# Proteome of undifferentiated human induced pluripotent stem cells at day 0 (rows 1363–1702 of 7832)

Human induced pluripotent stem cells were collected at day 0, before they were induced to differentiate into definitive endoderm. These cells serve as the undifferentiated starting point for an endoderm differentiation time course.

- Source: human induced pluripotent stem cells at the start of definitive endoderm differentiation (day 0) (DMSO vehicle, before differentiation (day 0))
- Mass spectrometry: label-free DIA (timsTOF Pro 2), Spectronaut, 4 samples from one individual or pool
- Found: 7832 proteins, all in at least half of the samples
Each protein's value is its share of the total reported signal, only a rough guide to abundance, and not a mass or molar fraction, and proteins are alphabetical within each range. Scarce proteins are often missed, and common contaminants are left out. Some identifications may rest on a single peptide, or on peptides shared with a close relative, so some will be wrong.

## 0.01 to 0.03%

| gene | accession | name |
| --- | --- | --- |
| AAAS | Q9NRG9 | Aladin |
| ACAT1 | P24752 | Acetyl-CoA acetyltransferase, mitochondrial |
| ACVR2B | Q13705 | Activin receptor type-2B |
| AFAP1 | Q8N556 | Actin filament-associated protein 1 |
| AFDN | P55196 | Afadin |
| AFF4 | Q9UHB7 | AF4/FMR2 family member 4 |
| AGO1 | Q9UL18 | Protein argonaute-1 |
| AGO2 | Q9UKV8 | Protein argonaute-2 |
| AGTPBP1 | Q9UPW5 | Cytosolic carboxypeptidase 1 |
| AK2 | P54819 | Adenylate kinase 2, mitochondrial |
| ANP32B | Q92688 | Acidic leucine-rich nuclear phosphoprotein 32 family member B |
| AP3M1 | Q9Y2T2 | AP-3 complex subunit mu-1 |
| APOE | P02649 | Apolipoprotein E |
| APP | P05067 | Amyloid-beta precursor protein |
| ARFGEF1 | Q9Y6D6 | Brefeldin A-inhibited guanine nucleotide-exchange protein 1 |
| ARHGAP24 | Q8N264 | Rho GTPase-activating protein 24 |
| ARL2 | P36404 | ADP-ribosylation factor-like protein 2 |
| ARMC6 | Q6NXE6 | Armadillo repeat-containing protein 6 |
| ARMT1 | Q9H993 | Damage-control phosphatase ARMT1 |
| ATP6V0D1 | P61421 | V-type proton ATPase subunit d 1 |
| ATXN2L | Q8WWM7 | Ataxin-2-like protein |
| BABAM2 | Q9NXR7 | BRISC and BRCA1-A complex member 2 |
| BACC1 | Q8IXM2 | BPTF-associated chromatin complex component 1 |
| BCCIP | Q9P287 | BRCA2 and CDKN1A-interacting protein |
| BDH2 | Q9BUT1 | Dehydrogenase/reductase SDR family member 6 |
| BSCL2 | Q96G97 | Seipin |
| BUB1 | O43683 | Mitotic checkpoint serine/threonine-protein kinase BUB1 |
| BZW2 | Q9Y6E2 | eIF5-mimic protein 1 |
| CADM4 | Q8NFZ8 | Cell adhesion molecule 4 |
| CALB1 | P05937 | Calbindin |
| CALM1/CALM2/CALM3 | P0DP23 | Calmodulin-1 |
| CAPZA2 | P47755 | F-actin-capping protein subunit alpha-2 |
| CARMIL2 | Q6F5E8 | Capping protein, Arp2/3 and myosin-I linker protein 2 |
| CASK | O14936 | Peripheral plasma membrane protein CASK |
| CCDC124 | Q96CT7 | Coiled-coil domain-containing protein 124 |
| CCDC7 | Q96M83 | Coiled-coil domain-containing protein 7 |
| CDC123 | O75794 | Translation initiation factor eIF2 assembly protein |
| CDC42 | P60953 | Cell division control protein 42 homolog |
| CDC73 | Q6P1J9 | Parafibromin |
| CDCA7L | Q96GN5 | Cell division cycle-associated 7-like protein |
| CENPV | Q7Z7K6 | Centromere protein V |
| CFDP1 | Q9UEE9 | Craniofacial development protein 1 |
| CHAF1B | Q13112 | Chromatin assembly factor 1 subunit B |
| CHD1 | O14646 | Chromodomain-helicase-DNA-binding protein 1 |
| CHDH | Q8NE62 | Choline dehydrogenase, mitochondrial |
| CHLSN | Q9BRJ6 | Protein cholesin |
| CKMT1A | P12532 | Creatine kinase U-type, mitochondrial |
| CLNK | Q7Z7G1 | Cytokine-dependent hematopoietic cell linker |
| CLTA | P09496 | Clathrin light chain A |
| CLU | P10909 | Clusterin |
| CLUH | O75153 | Clustered mitochondria protein homolog |
| CNPY4 | Q8N129 | Protein canopy homolog 4 |
| COG1 | Q8WTW3 | Conserved oligomeric Golgi complex subunit 1 |
| COPS3 | Q9UNS2 | COP9 signalosome complex subunit 3 |
| COPS4 | Q9BT78 | COP9 signalosome complex subunit 4 |
| COPS5 | Q92905 | COP9 signalosome complex subunit 5 |
| CORO1B | Q9BR76 | Coronin-1B |
| CPD | O75976 | Carboxypeptidase D |
| CPNE1 | Q99829 | Copine-1 |
| CRK | P46108 | Adapter molecule crk |
| CSDE1 | O75534 | Cold shock domain-containing protein E1 |
| CSTF3 | Q12996 | Cleavage stimulation factor subunit 3 |
| CTH | P32929 | Cystathionine gamma-lyase |
| CTNNBL1 | Q8WYA6 | Beta-catenin-like protein 1 |
| CUTA | O60888 | Protein CutA |
| CYLD | Q9NQC7 | Ubiquitin carboxyl-terminal hydrolase CYLD |
| CZIB | Q9NWV4 | CXXC motif containing zinc binding protein |
| DAP3 | P51398 | Small ribosomal subunit protein mS29 |
| DAZAP1 | Q96EP5 | DAZ-associated protein 1 |
| DCAF7 | P61962 | DDB1- and CUL4-associated factor 7 |
| DDI2 | Q5TDH0 | Protein DDI1 homolog 2 |
| DDX39A | O00148 | ATP-dependent RNA helicase DDX39A |
| DENR | O43583 | Density-regulated protein |
| DFFA | O00273 | DNA fragmentation factor subunit alpha |
| DIAPH1 | O60610 | Protein diaphanous homolog 1 |
| DLD | P09622 | Dihydrolipoyl dehydrogenase, mitochondrial |
| DNAAF5 | Q86Y56 | Dynein axonemal assembly factor 5 |
| DNAH8 | Q96JB1 | Dynein axonemal heavy chain 8 |
| DNAJA1 | P31689 | DnaJ homolog subfamily A member 1 |
| DNAJC16 | Q9Y2G8 | DnaJ homolog subfamily C member 16 |
| DNM2 | P50570 | Dynamin-2 |
| DPPA4 | Q7L190 | Developmental pluripotency-associated protein 4 |
| DTD1 | Q8TEA8 | D-aminoacyl-tRNA deacylase 1 |
| DTYMK | P23919 | Thymidylate kinase |
| DYNC1I2 | Q13409 | Cytoplasmic dynein 1 intermediate chain 2 |
| EBP | Q15125 | 3-beta-hydroxysteroid-Delta(8),Delta(7)-isomerase |
| ECH1 | Q13011 | Delta(3,5)-Delta(2,4)-dienoyl-CoA isomerase, mitochondrial |
| ECI1 | P42126 | Enoyl-CoA delta isomerase 1, mitochondrial |
| EFL1 | Q7Z2Z2 | Elongation factor-like GTPase 1 |
| EHD1 | Q9H4M9 | EH domain-containing protein 1 |
| EHD4 | Q9H223 | EH domain-containing protein 4 |
| EIF2B5 | Q13144 | Translation initiation factor eIF2B subunit epsilon |
| EIF2D | P41214 | Eukaryotic translation initiation factor 2D |
| EIF3K | Q9UBQ5 | Eukaryotic translation initiation factor 3 subunit K |
| EIF4H | Q15056 | Eukaryotic translation initiation factor 4H |
| ELL | P55199 | RNA polymerase II elongation factor ELL |
| ELOB | Q15370 | Elongin-B |
| ELP1 | O95163 | Elongator complex protein 1 |
| EMD | P50402 | Emerin |
| ENO3 | P13929 | Beta-enolase |
| ENOPH1 | Q9UHY7 | Enolase-phosphatase E1 |
| EPB41L2 | O43491 | Band 4.1-like protein 2 |
| EPHA1 | P21709 | Ephrin type-A receptor 1 |
| EPPK1 | P58107 | Epiplakin |
| ERBB4 | Q15303 | Receptor tyrosine-protein kinase erbB-4 |
| ERLIN2 | O94905 | Erlin-2 |
| ETFA | P13804 | Electron transfer flavoprotein subunit alpha, mitochondrial |
| EXOSC1 | Q9Y3B2 | Exosome complex component CSL4 |
| EXOSC10 | Q01780 | Exosome complex component 10 |
| EXOSC4 | Q9NPD3 | Exosome complex component RRP41 |
| EXOSC5 | Q9NQT4 | Exosome complex component RRP46 |
| F11R | Q9Y624 | Junctional adhesion molecule A |
| FADS1 | O60427 | Acyl-CoA (8-3)-desaturase |
| FAM3C | Q92520 | Protein FAM3C |
| FAM98A | Q8NCA5 | Protein FAM98A |
| FAM98B | Q52LJ0 | Protein FAM98B |
| FAR1 | Q8WVX9 | Fatty acyl-CoA reductase 1 |
| FEN1 | P39748 | Flap endonuclease 1 |
| FERMT2 | Q96AC1 | Fermitin family homolog 2 |
| FKBP8 | Q14318 | Peptidyl-prolyl cis-trans isomerase FKBP8 |
| FLNC | Q14315 | Filamin-C |
| FXR1 | P51114 | RNA-binding protein FXR1 |
| GAPVD1 | Q14C86 | GTPase-activating protein and VPS9 domain-containing protein 1 |
| GEMIN5 | Q8TEQ6 | Gem-associated protein 5 |
| GET4 | Q7L5D6 | Golgi to ER traffic protein 4 homolog |
| GHITM | Q9H3K2 | Growth hormone-inducible transmembrane protein |
| GIGYF2 | Q6Y7W6 | GRB10-interacting GYF protein 2 |
| GNA13 | Q14344 | Guanine nucleotide-binding protein subunit alpha-13 |
| GNAO1 | P09471 | Guanine nucleotide-binding protein G(o) subunit alpha |
| GNL2 | Q13823 | Nucleolar GTP-binding protein 2 |
| GNL3 | Q9BVP2 | Guanine nucleotide-binding protein-like 3 |
| GOLM1 | Q8NBJ4 | Golgi membrane protein 1 |
| GOLPH3L | Q9H4A5 | Golgi phosphoprotein 3-like |
| GPC4 | O75487 | Glypican-4 |
| GPD2 | P43304 | Glycerol-3-phosphate dehydrogenase, mitochondrial |
| GPM6B | Q13491 | Neuronal membrane glycoprotein M6-b |
| GPT2 | Q8TD30 | Alanine aminotransferase 2 |
| GTF2A1L | Q9UNN4 | TFIIA-alpha and beta-like factor |
| GTF2IRD2 | Q86UP8 | General transcription factor II-I repeat domain-containing protein 2A |
| GTF3C1 | Q12789 | General transcription factor 3C polypeptide 1 |
| GTF3C3 | Q9Y5Q9 | General transcription factor 3C polypeptide 3 |
| GTF3C5 | Q9Y5Q8 | General transcription factor 3C polypeptide 5 |
| HADH | Q16836 | Hydroxyacyl-coenzyme A dehydrogenase, mitochondrial |
| HAX1 | O00165 | HCLS1-associated protein X-1 |
| HDAC2 | Q92769 | Histone deacetylase 2 |
| HIP1R | O75146 | Huntingtin-interacting protein 1-related protein |
| HNRNPUL1 | Q9BUJ2 | Heterogeneous nuclear ribonucleoprotein U-like protein 1 |
| HRH4 | Q9H3N8 | Histamine H4 receptor |
| HSPA14 | Q0VDF9 | Heat shock 70 kDa protein 14 |
| HSPA1L | P34931 | Heat shock 70 kDa protein 1-like |
| HTATSF1 | O43719 | 17S U2 SnRNP complex component HTATSF1 |
| IDH2 | P48735 | Isocitrate dehydrogenase [NADP], mitochondrial |
| IGF2R | P11717 | Cation-independent mannose-6-phosphate receptor |
| ILK | Q13418 | Scaffold protein ILK |
| IMPA1 | P29218 | Inositol monophosphatase 1 |
| ITPA | Q9BY32 | Inosine triphosphate pyrophosphatase |
| ITPK1 | Q13572 | Inositol-tetrakisphosphate 1-kinase |
| JPT1 | Q9UK76 | Jupiter microtubule associated homolog 1 |
| KATNAL1 | Q9BW62 | Katanin p60 ATPase-containing subunit A-like 1 |
| KDM3B | Q7LBC6 | Lysine-specific demethylase 3B |
| KIF2A | O00139 | Kinesin-like protein KIF2A |
| KTN1 | Q86UP2 | Kinectin |
| KYAT3 | Q6YP21 | Kynurenine--oxoglutarate transaminase 3 |
| L1CAM | P32004 | Neural cell adhesion molecule L1 |
| LAMTOR4 | Q0VGL1 | Ragulator complex protein LAMTOR4 |
| LARP4 | Q71RC2 | La-related protein 4 |
| LCLAT1 | Q6UWP7 | Lysocardiolipin acyltransferase 1 |
| LCMT1 | Q9UIC8 | Leucine carboxyl methyltransferase 1 |
| LIG1 | P18858 | DNA ligase 1 |
| LRBA | P50851 | Lipopolysaccharide-responsive and beige-like anchor protein |
| LSG1 | Q9H089 | Large subunit GTPase 1 homolog |
| LSS | P48449 | Lanosterol synthase |
| LUC7L2 | Q9Y383 | Putative RNA-binding protein Luc7-like 2 |
| MAP3K7 | O43318 | Mitogen-activated protein kinase kinase kinase 7 |
| MAP4K4 | O95819 | Mitogen-activated protein kinase kinase kinase kinase 4 |
| MAPK3 | P27361 | Mitogen-activated protein kinase 3 |
| METTL13 | Q8N6R0 | eEF1A lysine and N-terminal methyltransferase |
| MINPP1 | Q9UNW1 | Multiple inositol polyphosphate phosphatase 1 |
| MOB1B | Q7L9L4 | MOB kinase activator 1B |
| MPDU1 | O75352 | Mannose-P-dolichol utilization defect 1 protein |
| MRPL13 | Q9BYD1 | Large ribosomal subunit protein uL13m |
| MRPL17 | Q9NRX2 | Large ribosomal subunit protein bL17m |
| MRPL9 | Q9BYD2 | Large ribosomal subunit protein bL9m |
| MRPS16 | Q9Y3D3 | Small ribosomal subunit protein bS16m |
| MRPS27 | Q92552 | Small ribosomal subunit protein mS27 |
| MRRF | Q96E11 | Ribosome-recycling factor, mitochondrial |
| MT-CO2 | P00403 | Cytochrome c oxidase subunit 2 |
| MTA1 | Q13330 | Metastasis-associated protein MTA1 |
| MTX2 | O75431 | Metaxin-2 |
| MYDGF | Q969H8 | Myeloid-derived growth factor |
| NAA10 | P41227 | N-alpha-acetyltransferase 10 |
| NAT10 | Q9H0A0 | RNA cytidine acetyltransferase |
| NCAPG | Q9BPX3 | Condensin complex subunit 3 |
| NCKAP1 | Q9Y2A7 | Nck-associated protein 1 |
| NDUFB9 | Q9Y6M9 | NADH dehydrogenase [ubiquinone] 1 beta subcomplex subunit 9 |
| NEK9 | Q8TD19 | Serine/threonine-protein kinase Nek9 |
| NIFK | Q9BYG3 | MKI67 FHA domain-interacting nucleolar phosphoprotein |
| NIPSNAP1 | Q9BPW8 | Protein NipSnap homolog 1 |
| NOC3L | Q8WTT2 | Nucleolar complex protein 3 homolog |
| NPR2 | P20594 | Atrial natriuretic peptide receptor 2 |
| NTPCR | Q9BSD7 | Cancer-related nucleoside-triphosphatase |
| NUDCD1 | Q96RS6 | NudC domain-containing protein 1 |
| NUDT3 | O95989 | Diphosphoinositol polyphosphate phosphohydrolase 1 |
| NUFIP2 | Q7Z417 | FMR1-interacting protein NUFIP2 |
| NUP54 | Q7Z3B4 | Nucleoporin p54 |
| NUP88 | Q99567 | Nuclear pore complex protein Nup88 |
| NUS1 | Q96E22 | Dehydrodolichyl diphosphate synthase complex subunit NUS1 |
| OGT | O15294 | UDP-N-acetylglucosamine--peptide N-acetylglucosaminyltransferase 110 kDa subunit |
| OPA1 | O60313 | Dynamin-like GTPase OPA1, mitochondrial |
| OTUB1 | Q96FW1 | Ubiquitin thioesterase OTUB1 |
| PAIP1 | Q9H074 | Polyadenylate-binding protein-interacting protein 1 |
| PAK4 | O96013 | Serine/threonine-protein kinase PAK 4 |
| PCYT1B | Q9Y5K3 | Choline-phosphate cytidylyltransferase B |
| PDAP1 | Q13442 | 28 kDa heat- and acid-stable phosphoprotein |
| PDCD10 | Q9BUL8 | Programmed cell death protein 10 |
| PDCL | Q13371 | Phosducin-like protein |
| PDK3 | Q15120 | [Pyruvate dehydrogenase (acetyl-transferring)] kinase isozyme 3, mitochondrial |
| PDLIM7 | Q9NR12 | PDZ and LIM domain protein 7 |
| PDS5B | Q9NTI5 | Sister chromatid cohesion protein PDS5 homolog B |
| PIN1 | Q13526 | Peptidyl-prolyl cis-trans isomerase NIMA-interacting 1 |
| PIR | O00625 | Pirin |
| PLCB3 | Q01970 | 1-phosphatidylinositol 4,5-bisphosphate phosphodiesterase beta-3 |
| PLS1 | Q14651 | Plastin-1 |
| POLR2B | P30876 | DNA-directed RNA polymerase II subunit RPB2 |
| POLR2E | P19388 | DNA-directed RNA polymerases I, II, and III subunit RPABC1 |
| PPAT | Q06203 | Amidophosphoribosyltransferase |
| PPID | Q08752 | Peptidyl-prolyl cis-trans isomerase D |
| PPM1A | P35813 | Protein phosphatase 1A |
| PPP1CB | P62140 | Serine/threonine-protein phosphatase PP1-beta catalytic subunit |
| PPP1R13L | Q8WUF5 | RelA-associated inhibitor |
| PPP4C | P60510 | Serine/threonine-protein phosphatase 4 catalytic subunit |
| PPP4R2 | Q9NY27 | Serine/threonine-protein phosphatase 4 regulatory subunit 2 |
| PPP6R3 | Q5H9R7 | Serine/threonine-protein phosphatase 6 regulatory subunit 3 |
| PRCP | P42785 | Lysosomal Pro-X carboxypeptidase |
| PRDX4 | Q13162 | Peroxiredoxin-4 |
| PRKAR2B | P31323 | cAMP-dependent protein kinase type II-beta regulatory subunit |
| PRMT8 | Q9NR22 | Protein arginine N-methyltransferase 8 |
| PRPF40A | O75400 | Pre-mRNA-processing factor 40 homolog A |
| PRRC1 | Q96M27 | Protein PRRC1 |
| PRRC2C | Q9Y520 | Protein PRRC2C |
| PSMB4 | P28070 | Proteasome subunit beta type-4 |
| PSMD12 | O00232 | 26S proteasome non-ATPase regulatory subunit 12 |
| PSMG2 | Q969U7 | Proteasome assembly chaperone 2 |
| PTCD3 | Q96EY7 | Small ribosomal subunit protein mS39 |
| PTPA | Q15257 | Serine/threonine-protein phosphatase 2A activator |
| PTPN2 | P17706 | Tyrosine-protein phosphatase non-receptor type 2 |
| PUM3 | Q15397 | Pumilio homolog 3 |
| PWP2 | Q15269 | Periodic tryptophan protein 2 homolog |
| PXDN | Q92626 | Peroxidasin homolog |
| RAB8A | P61006 | Ras-related protein Rab-8A |
| RAB8B | Q92930 | Ras-related protein Rab-8B |
| RAC3 | P60763 | Ras-related C3 botulinum toxin substrate 3 |
| RAE1 | P78406 | mRNA export factor RAE1 |
| RAI14 | Q9P0K7 | Ankycorbin |
| RALA | P11233 | Ras-related protein Ral-A |
| RANGAP1 | P46060 | Ran GTPase-activating protein 1 |
| RBBP7 | Q16576 | Histone-binding protein RBBP7 |
| RBM17 | Q96I25 | Splicing factor 45 |
| REXO2 | Q9Y3B8 | Oligoribonuclease, mitochondrial |
| RIN1 | Q13671 | Ras and Rab interactor 1 |
| RMI1 | Q9H9A7 | RecQ-mediated genome instability protein 1 |
| RNF220 | Q5VTB9 | E3 ubiquitin-protein ligase RNF220 |
| RNPS1 | Q15287 | RNA-binding protein with serine-rich domain 1 |
| RO60 | P10155 | RNA-binding protein RO60 |
| RPL26 | P61254 | Large ribosomal subunit protein uL24 |
| RPS15 | P62841 | Small ribosomal subunit protein uS19 |
| RRM1 | P23921 | Ribonucleoside-diphosphate reductase large subunit |
| RRP12 | Q5JTH9 | RRP12-like protein |
| RRP15 | Q9Y3B9 | RRP15-like protein |
| RRS1 | Q15050 | Ribosome biogenesis regulatory protein homolog |
| RTN3 | O95197 | Reticulon-3 |
| SACM1L | Q9NTJ5 | Phosphatidylinositol-3-phosphatase SAC1 |
| SART1 | O43290 | U4/U6.U5 tri-snRNP-associated protein 1 |
| SCD | O00767 | Stearoyl-CoA desaturase |
| SCO1 | O75880 | Protein SCO1 homolog, mitochondrial |
| SCRIB | Q14160 | Protein scribble homolog |
| SDHA | P31040 | Succinate dehydrogenase [ubiquinone] flavoprotein subunit, mitochondrial |
| SEC13 | P55735 | Protein SEC13 homolog |
| SEC24D | O94855 | Protein transport protein Sec24D |
| SEC61A2 | Q9H9S3 | Protein transport protein Sec61 subunit alpha isoform 2 |
| SEC63 | Q9UGP8 | Translocation protein SEC63 homolog |
| SERPINB6 | P35237 | Serpin B6 |
| SF3B4 | Q15427 | Splicing factor 3B subunit 4 |
| SGTA | O43765 | Small glutamine-rich tetratricopeptide repeat-containing protein alpha |
| SH3BGRL | O75368 | Adapter SH3BGRL |
| SKP1 | P63208 | S-phase kinase-associated protein 1 |
| SMARCE1 | Q969G3 | SWI/SNF-related matrix-associated actin-dependent regulator of chromatin subfamily E member 1 |
| SMC3 | Q9UQE7 | Structural maintenance of chromosomes protein 3 |
| SMN1 | Q16637 | Survival motor neuron protein |
| SMNDC1 | O75940 | Survival of motor neuron-related-splicing factor 30 |
| SNRPB2 | P08579 | U2 small nuclear ribonucleoprotein B'' |
| SNRPF | P62306 | Small nuclear ribonucleoprotein F |
| SNW1 | Q13573 | SNW domain-containing protein 1 |
| SRP14 | P37108 | Signal recognition particle 14 kDa protein |
| SRPRA | P08240 | Signal recognition particle receptor subunit alpha |
| SRSF11 | Q05519 | Serine/arginine-rich splicing factor 11 |
| SRSF5 | Q13243 | Serine/arginine-rich splicing factor 5 |
| SSR3 | Q9UNL2 | Translocon-associated protein subunit gamma |
| STRN4 | Q9NRL3 | Striatin-4 |
| STT3B | Q8TCJ2 | Dolichyl-diphosphooligosaccharide--protein glycosyltransferase subunit STT3B |
| STUB1 | Q9UNE7 | E3 ubiquitin-protein ligase CHIP |
| SUCLA2 | Q9P2R7 | Succinate--CoA ligase [ADP-forming] subunit beta, mitochondrial |
| SYPL1 | Q16563 | Synaptophysin-like protein 1 |
| SYTL5 | Q8TDW5 | Synaptotagmin-like protein 5 |
| TASOR2 | Q5VWN6 | Protein TASOR 2 |
| TBCB | Q99426 | Tubulin-folding cofactor B |
| TBRG4 | Q969Z0 | FAST kinase domain-containing protein 4 |
| TES | Q9UGI8 | Testin |
| TFAM | Q00059 | Transcription factor A, mitochondrial |
| TJP2 | Q9UDY2 | Tight junction protein 2 |
| TMCO1 | Q9UM00 | Calcium load-activated calcium channel |
| TMED9 | Q9BVK6 | Transmembrane emp24 domain-containing protein 9 |
| TMT1A | Q9H8H3 | Thiol S-methyltransferase TMT1A |
| TOMM70 | O94826 | Mitochondrial import receptor subunit TOM70 |
| TOR1AIP1 | Q5JTV8 | Torsin-1A-interacting protein 1 |
| TPD52 | P55327 | Tumor protein D52 |
| TRA2A | Q13595 | Transformer-2 protein homolog alpha |
| TRAPPC3 | O43617 | Trafficking protein particle complex subunit 3 |
| TRIM24 | O15164 | Transcription intermediary factor 1-alpha |
| TXNRD1 | Q16881 | Thioredoxin reductase 1, cytoplasmic |
| U2AF2 | P26368 | Splicing factor U2AF 65 kDa subunit |
| UBXN1 | Q04323 | UBX domain-containing protein 1 |
| UQCC1 | Q9NVA1 | Ubiquinol-cytochrome c reductase complex assembly factor 1 |
| UQCR10 | Q9UDW1 | Cytochrome b-c1 complex subunit 9 |
| UQCRB | P14927 | Cytochrome b-c1 complex subunit 7 |
| UROD | P06132 | Uroporphyrinogen decarboxylase |
| USP10 | Q14694 | Ubiquitin carboxyl-terminal hydrolase 10 |
| UTF1 | Q5T230 | Undifferentiated embryonic cell transcription factor 1 |
| UXS1 | Q8NBZ7 | UDP-glucuronic acid decarboxylase 1 |
| VPS26A | O75436 | Vacuolar protein sorting-associated protein 26A |
| VPS29 | Q9UBQ0 | Vacuolar protein sorting-associated protein 29 |
| WDR82 | Q6UXN9 | WD repeat-containing protein 82 |
| XPNPEP1 | Q9NQW7 | Xaa-Pro aminopeptidase 1 |
| XRCC1 | P18887 | DNA repair protein XRCC1 |
| YBX2 | Q9Y2T7 | Y-box-binding protein 2 |
| YKT6 | O15498 | Synaptobrevin homolog YKT6 |
| YLPM1 | P49750 | YLP motif-containing protein 1 |
| ZC3H15 | Q8WU90 | Zinc finger CCCH domain-containing protein 15 |
| ZNF207 | O43670 | BUB3-interacting and GLEBS motif-containing protein ZNF207 |
| ZNF593 | O00488 | Zinc finger protein 593 |